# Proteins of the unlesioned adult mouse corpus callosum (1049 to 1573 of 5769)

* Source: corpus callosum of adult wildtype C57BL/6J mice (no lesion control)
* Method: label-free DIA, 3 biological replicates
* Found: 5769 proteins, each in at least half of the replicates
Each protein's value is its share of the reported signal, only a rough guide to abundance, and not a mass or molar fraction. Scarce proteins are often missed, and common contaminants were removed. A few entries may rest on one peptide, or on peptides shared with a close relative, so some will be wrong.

Sh3bgrl3: 90 ppm; Ptprs: 90 ppm; Sec23a: 89 ppm; Gnb4: 89 ppm; Ddah2: 89 ppm; Kalrn: 89 ppm; Psmd6: 89 ppm; Acyp1: 89 ppm; Capns1: 89 ppm; Myh14: 89 ppm; Lrrc7: 89 ppm; Kras: 89 ppm; Pgd: 88 ppm; Mcu: 88 ppm; Wdr47: 88 ppm; Psmb4: 88 ppm; Ndufs4: 88 ppm; Cacybp: 88 ppm; Ap1m1: 88 ppm; Ptk2: 88 ppm; Ppp5c: 88 ppm; Celf2: 88 ppm; Lgals1: 88 ppm; Nlgn3: 87 ppm; Hmgb1: 87 ppm; Gnl1: 87 ppm; Rab3c: 87 ppm; Ndufb7: 87 ppm; Prkacb: 87 ppm; Clu: 87 ppm.
Hspa1l: 87 ppm; Xpnpep1: 87 ppm; Bag6: 87 ppm; Alad: 87 ppm; Pdcd6: 86 ppm; Trap1: 86 ppm; Adh5: 86 ppm; Nherf1: 86 ppm; Eif3f: 86 ppm; Cacna2d3: 86 ppm; Syne1: 86 ppm; Fkbp4: 86 ppm; Ndufa7: 86 ppm; Vcan: 86 ppm; Rpl13: 86 ppm; Hnrnpf: 86 ppm; Gabrb3: 85 ppm; Sfxn1: 85 ppm; Myef2: 85 ppm; Gng12: 85 ppm; Srsf3: 85 ppm; Hexb: 85 ppm; Wdr37: 85 ppm; Enoph1: 84 ppm; Ptgr3: 84 ppm; Farp1: 84 ppm; Kars1: 84 ppm; Klc1: 84 ppm; Aldh1b1: 84 ppm; Psmc1: 83 ppm.
Psmd5: 83 ppm; Rpn2: 83 ppm; Rpl27: 83 ppm; Camk1d: 83 ppm; Aldh9a1: 83 ppm; Rps19: 83 ppm; Skp1: 83 ppm; Fah: 83 ppm; Hmox2: 83 ppm; Ube2l3: 83 ppm; Mtcl3: 83 ppm; Scamp1: 83 ppm; Map2k4: 83 ppm; Cops6: 82 ppm; Gclc: 82 ppm; Sec22b: 82 ppm; Cdh2: 82 ppm; Rps2: 82 ppm; Myo6: 82 ppm; Psip1: 82 ppm; Acat2: 82 ppm; Unc13a: 82 ppm; Slc8a1: 82 ppm; Srsf1: 82 ppm; Slc25a23: 81 ppm; Clip1: 81 ppm; Anp32a: 81 ppm; Padi2: 81 ppm; C1qbp: 81 ppm; Cyb5b: 81 ppm.
Copg2: 81 ppm; Xpo7: 81 ppm; Shisa7: 81 ppm; Pip4k2a: 80 ppm; Snd1: 80 ppm; Gja1: 80 ppm; Dhx15: 80 ppm; Rps8: 79 ppm; Iars1: 79 ppm; Fis1: 79 ppm; Arfgap1: 79 ppm; Pgbd5: 79 ppm; Rps28: 79 ppm; Rims1: 79 ppm; Mfn2: 79 ppm; Lrrc57: 79 ppm; Rpl27a: 79 ppm; Cul5: 78 ppm; Clip2: 78 ppm; Plpbp: 78 ppm; Cd82: 78 ppm; Aldh1a1: 78 ppm; Decr1: 78 ppm; Dnaja1: 77 ppm; Cfl2: 77 ppm; Ak4: 77 ppm; Rpl10a: 77 ppm; Nif3l1: 77 ppm; Blvra: 77 ppm; Uso1: 77 ppm.
Cul2: 77 ppm; Ptpn23: 76 ppm; Trim3: 76 ppm; Asap1: 76 ppm; Rab21: 76 ppm; Hibadh: 76 ppm; Ehd1: 76 ppm; Mgst3: 75 ppm; Gnai3: 75 ppm; Pnp: 75 ppm; Fsd1: 75 ppm; Hspa2: 75 ppm; Ranbp1: 75 ppm; Mff: 75 ppm; Psmd12: 75 ppm; Grin2b: 74 ppm; Exog: 74 ppm; Elavl4: 74 ppm; Slc1a4: 74 ppm; Gpx1: 74 ppm; Drg2: 74 ppm; Gmfb: 74 ppm; Mtnd4: 74 ppm; Hnrnph2: 74 ppm; Lmna: 74 ppm; Gsto1: 74 ppm; Appl1: 74 ppm; Arl3: 74 ppm; Ubqln2: 73 ppm; Ppp1r9b: 73 ppm.
Tfrc: 73 ppm; Hp1bp3: 73 ppm; Hnrnpab: 73 ppm; Phactr1: 73 ppm; Vps45: 73 ppm; Pfas: 72 ppm; Wfs1: 72 ppm; Tbc1d24: 72 ppm; Ube2d2: 72 ppm; Cracdl: 72 ppm; Inpp4a: 72 ppm; Vps26b: 72 ppm; Psmd13: 72 ppm; Hibch: 72 ppm; Cab39: 72 ppm; Epha4: 72 ppm; Rps3a: 71 ppm; Naxe: 71 ppm; Cacnb4: 71 ppm; Glrx3: 71 ppm; Acp1: 71 ppm; Upf1: 71 ppm; Rpl12: 71 ppm; Slc6a3: 71 ppm; Lypla2: 71 ppm; Acad8: 71 ppm; Pgrmc1: 71 ppm; Dync1li2: 71 ppm; Ass1: 70 ppm; Set: 70 ppm.
Cops5: 70 ppm; Psma4: 70 ppm; Pea15: 70 ppm; Tecpr1: 70 ppm; Arfgef3: 69 ppm; Pdia6: 69 ppm; Ndufb1: 69 ppm; Rps25: 69 ppm; Gsn: 69 ppm; Sri: 69 ppm; Wipf3: 69 ppm; Hmgcs2: 69 ppm; Psmc4: 69 ppm; Syt7: 69 ppm; Map1s: 69 ppm; Psma2: 69 ppm; Dcps: 69 ppm; Eif4h: 69 ppm; Tprg1l: 69 ppm; Atcay: 69 ppm; Ppfia2: 68 ppm; Txnl1: 68 ppm; Tppp3: 68 ppm; Ppp1r9a: 68 ppm; Acsf2: 68 ppm; Cdc37: 68 ppm; Pepd: 68 ppm; Hsd17b12: 68 ppm; Gad1: 68 ppm; Pck2: 68 ppm.
Grb2: 68 ppm; Atxn10: 67 ppm; Pllp: 67 ppm; Tjp2: 67 ppm; Ubqln1: 67 ppm; Nup155: 67 ppm; Ruvbl2: 67 ppm; Eif3e: 67 ppm; Ube2i: 67 ppm; Stxbp5l: 67 ppm; Stk24: 67 ppm; Fbxo41: 67 ppm; Lin7a: 66 ppm; Acot11: 66 ppm; Smap1: 66 ppm; Adam23: 66 ppm; Elmo2: 66 ppm; Gsk3a: 66 ppm; Stum: 66 ppm; Slc25a1: 66 ppm; Atp6v1f: 65 ppm; Dbnl: 65 ppm; Ndufb8: 65 ppm; Osbpl8: 65 ppm; Cst3: 65 ppm; Gucy1a2: 65 ppm; Lrrc47: 65 ppm; Mpp3: 65 ppm; Bcs1l: 65 ppm; Gcn1: 65 ppm.
Sec24c: 65 ppm; Kiaa1549: 65 ppm; Csde1: 65 ppm; Cotl1: 65 ppm; Rps6: 65 ppm; Farsa: 65 ppm; Rap2a: 64 ppm; Npm1: 64 ppm; Myl6: 64 ppm; Ntrk2: 64 ppm; H2az1/H2az2: 64 ppm; Sf3b3: 64 ppm; Hsd17b11: 64 ppm; Snrpb: 64 ppm; Erp29: 64 ppm; Exoc3: 64 ppm; Exoc5: 64 ppm; Fry: 64 ppm; Rad23b: 64 ppm; Arhgef7: 64 ppm; Cntnap2: 64 ppm; Tmsb4x: 63 ppm; Oga: 63 ppm; Aqp4: 63 ppm; Ndufb11: 63 ppm; Ipo9: 63 ppm; Tnpo2: 63 ppm; Alg2: 63 ppm; Arhgap32: 63 ppm; Nedd8: 63 ppm.
Kif5b: 63 ppm; Prnp: 63 ppm; Cul1: 63 ppm; Ubxn6: 63 ppm; Inpp1: 63 ppm; Eif3c: 63 ppm; Pcyox1: 63 ppm; Wdr13: 63 ppm; Atxn2: 63 ppm; Slc30a3: 63 ppm; Pa2g4: 62 ppm; Mapre2: 62 ppm; Myl12a: 62 ppm; Serpinb6: 62 ppm; Ubl7: 62 ppm; Rpl24: 62 ppm; Rpl10: 62 ppm; Psme1: 62 ppm; Rab4b: 62 ppm; Ak3: 62 ppm; Eif4g2: 62 ppm; Ak5: 62 ppm; Sorbs1: 62 ppm; Rpl9: 61 ppm; Efr3b: 61 ppm; Stxbp5: 61 ppm; Snx4: 61 ppm; Txnrd1: 61 ppm; Itsn1: 61 ppm; Exoc4: 61 ppm.
Eef1d: 61 ppm; Mark2: 61 ppm; Snx2: 61 ppm; Rgs14: 61 ppm; Afdn: 61 ppm; Dnajc11: 60 ppm; Mccc1: 60 ppm; Vps50: 60 ppm; Atp5pf: 60 ppm; Epm2aip1: 60 ppm; Rhog: 60 ppm; Eif3l: 60 ppm; Ermn: 60 ppm; Fahd2a: 60 ppm; Bsg: 60 ppm; Uap1l1: 60 ppm; Flna: 60 ppm; Lcmt1: 60 ppm; Rpl11: 60 ppm; Mtpn: 60 ppm; Glrx: 60 ppm; Eif3b: 60 ppm; Hapln1: 60 ppm; Ppp1ca: 60 ppm; Nono: 60 ppm; Ube2k: 60 ppm; Calb2: 60 ppm; Vps53: 60 ppm; Grk3: 59 ppm; Dgkb: 59 ppm.
Uba3: 59 ppm; Them4: 59 ppm; Aspa: 59 ppm; Purb: 59 ppm; Arf6: 59 ppm; Dip2c: 59 ppm; Ddx6: 59 ppm; Gsr: 59 ppm; Hycc2: 59 ppm; Timm29: 58 ppm; Rpl18a: 58 ppm; Birc6: 58 ppm; Sorbs2: 58 ppm; Pdk3: 58 ppm; Cpt1c: 58 ppm; C2cd2l: 58 ppm; Timm44: 58 ppm; Pip4k2c: 58 ppm; Mpi: 58 ppm; Llgl1: 58 ppm; Ampd2: 58 ppm; Elavl1: 58 ppm; Gng2: 58 ppm; Eif5: 58 ppm; Ssb: 58 ppm; Mars1: 57 ppm; Cep170b: 57 ppm; RTRAF: 57 ppm; Mat2b: 57 ppm; Rap1gap2: 57 ppm.
Scarb2: 57 ppm; Impact: 57 ppm; Atp5mk: 56 ppm; Vps52: 56 ppm; Kpna3: 56 ppm; Ube2m: 56 ppm; Gabrg2: 56 ppm; Vps11: 56 ppm; Capn5: 56 ppm; Syn3: 56 ppm; Rbbp4: 56 ppm; Hadh: 56 ppm; Tomm40: 56 ppm; Psmb3: 56 ppm; Scp2: 56 ppm; Fxyd6: 56 ppm; Skt: 56 ppm; Timm9: 55 ppm; Vamp1: 55 ppm; Oplah: 55 ppm; Mccc2: 55 ppm; Gabrb2: 55 ppm; Ptms: 55 ppm; Agpat3: 55 ppm; Tpd52l2: 55 ppm; Mat2a: 55 ppm; Asah1: 55 ppm; Ggt7: 55 ppm; Snx27: 55 ppm; Fech: 55 ppm.
Sv2c: 55 ppm; Dpp3: 55 ppm; Arf5: 55 ppm; Copb2: 55 ppm; Sugt1: 54 ppm; Agap3: 54 ppm; Acot1: 54 ppm; Actr1a: 54 ppm; Nptx1: 54 ppm; Gaa: 54 ppm; Hip1r: 54 ppm; Vwa5a: 54 ppm; Anxa2: 54 ppm; Aplp2: 54 ppm; Tars3: 54 ppm; Fkbp2: 54 ppm; Dip2b: 54 ppm; Ociad2: 54 ppm; Exoc2: 54 ppm; Pgls: 54 ppm; Psmd7: 54 ppm; Tubal3: 54 ppm; Rnh1: 54 ppm; Pik3r4: 54 ppm; Sub1: 53 ppm; Gak: 53 ppm; Dynlrb1: 53 ppm; Tfg: 53 ppm; Comt: 53 ppm; Arhgap35: 53 ppm.
Pin1: 53 ppm; Trim28: 53 ppm; Ndufa11: 53 ppm; Syt2: 53 ppm; Cltb: 53 ppm; Eif4g3: 53 ppm; Rps5: 53 ppm; Prepl: 53 ppm; Nrdc: 53 ppm; Rpl18: 53 ppm; Mcts1: 52 ppm; Rpl5: 52 ppm; Cdc42bpb: 52 ppm; Gpx4: 52 ppm; Plpp1: 52 ppm; Mt-Cyb: 52 ppm; Clasp1: 52 ppm; Rap1a: 52 ppm; Pdk1: 52 ppm; Mtarc2: 52 ppm; App: 52 ppm; Has1: 52 ppm; Fermt2: 52 ppm; Ivd: 52 ppm; Exoc8: 52 ppm; Slc27a4: 52 ppm; Csnk2b: 52 ppm; Akr7a2: 52 ppm; Ilf3: 52 ppm; Astn1: 51 ppm.
Rhot1: 51 ppm; Slc25a51: 51 ppm; Lgi3: 51 ppm; Rptor: 51 ppm; Plcl1: 51 ppm; Coasy: 51 ppm; Eci1: 51 ppm; Plaa: 51 ppm; Arcn1: 51 ppm; Prxl2b: 51 ppm; Prmt1: 51 ppm; Ablim2: 51 ppm; Fus: 50 ppm; Arhgap5: 50 ppm; Lmnb2: 50 ppm; Gart: 50 ppm; Mpst: 50 ppm; Cpne4: 50 ppm; Rps14: 50 ppm; Anln: 50 ppm; Kgd4: 50 ppm; Tbc1d10b: 50 ppm; Ephx2: 50 ppm; Cars1: 50 ppm; Cacna1e: 50 ppm; Cdh13: 50 ppm; Rras: 50 ppm; Fdps: 49 ppm; Usp15: 49 ppm; Rplp2: 49 ppm.
Hdlbp: 49 ppm; Nudc: 49 ppm; Dnaja3: 49 ppm; Gabarapl2: 49 ppm; Tanc2: 49 ppm; Csnk2a2: 49 ppm; Pabpc4: 49 ppm; Stam: 49 ppm; Ptgr2: 49 ppm; Uba6: 49 ppm; Src: 49 ppm; Dync1i1: 49 ppm; Tsn: 49 ppm; Fxyd7: 48 ppm; Ipo4: 48 ppm; Yes1: 48 ppm; Fn3krp: 48 ppm; Ctnnd1: 48 ppm; Sipa1l1: 48 ppm; Prkcd: 48 ppm; Vps26a: 48 ppm; Gatd1: 48 ppm; Crkl: 48 ppm; Ctnna1: 48 ppm; Camk4: 48 ppm; Rps24: 48 ppm; Dbt: 48 ppm; Hcn2: 48 ppm; Sumo3: 48 ppm; Prrt1: 48 ppm.
Scrn3: 48 ppm; Vwa8: 47 ppm; Hectd4: 47 ppm; Gnal: 47 ppm; Ezr: 47 ppm; Abhd16a: 47 ppm; Ndufb3: 47 ppm; Uqcrh: 47 ppm; Rps12: 47 ppm; Adcy9: 47 ppm; Rps20: 47 ppm; Pdia4: 47 ppm; Eea1: 47 ppm; Cul4b: 47 ppm; Clstn1: 47 ppm.